== Caenorhabditis elegans Troponin C, isoform 2 (tnc-2) [Q09665] ==

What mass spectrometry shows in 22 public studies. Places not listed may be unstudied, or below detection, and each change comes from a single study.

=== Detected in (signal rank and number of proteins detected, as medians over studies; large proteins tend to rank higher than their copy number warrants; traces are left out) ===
whole organism	no. 710 of 3800 (7 studies, 260 to 1700)
L4 larva	no. 850 of 3800 (2 studies, 820 to 880)
whole body	no. 1100 of 5100 (7 studies, 400 to 2000)
whole animal	no. 1000 of 4300 (3 studies, 85 to 2700)
young adult	no. 1500 of 5200 (2 studies, 510 to 2400)
adult worm	no. 990 of 2100 (1 study)
larva	no. 1400 of 3300 (1 study)
dauer larva	no. 2000 of 3100 (1 study)

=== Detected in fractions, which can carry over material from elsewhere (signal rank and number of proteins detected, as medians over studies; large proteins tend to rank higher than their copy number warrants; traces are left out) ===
whole-animal lysate, soluble fraction	no. 300 of 4000 (1 study)

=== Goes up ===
L3 larvae (exiting dauer) vs dauer larvae — whole daf-2(e1370) mutant Caenorhabditis elegans larvae — 3× (n=3)
added Sip1 vs no added chaperone — soluble fraction of lysate from non-synchronized hsp-17 deletion Caenorhabditis elegans heated at 37 °C — 1.6× (n=4)
200 µg/mL silica nanoparticles vs water mock control — whole 4-day-old adult Caenorhabditis elegans EG1285 unc-47p::GFP GABAergic reporter worms — 2.3× (n=6)

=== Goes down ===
adult day 10 vs adult day 1 — single whole adult Caenorhabditis elegans worms — 2.5× (n=10)
adult day 5 vs adult day 1 — single whole adult Caenorhabditis elegans worms — 2.6× (n=11)
day 15 vs day 1 of adulthood, wild type — whole adult C. elegans worms — 1.9× (n=4)
adult day 12 vs adult day 2, both control RNAi — whole adult Caenorhabditis elegans worms fed E. coli HT115 — 1.5× (n=5)